# LOC100803139 ATP-dependent 6-phosphofructokinase, Glycine max

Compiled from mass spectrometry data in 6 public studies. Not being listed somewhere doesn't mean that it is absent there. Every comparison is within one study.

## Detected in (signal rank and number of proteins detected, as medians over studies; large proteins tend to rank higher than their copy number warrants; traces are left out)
* root	no. 560 of 5500 (1 study)
* seed	no. 690 of 3500 (1 study)
* radicle	no. 660 of 3100 (1 study)
* alternative protein food	no. 800 of 4300 (1 study)
* miso (microbial community with Glycine max)	no. 530 of 1200 (1 study)
* leaf	no. 910 of 1900 (1 study)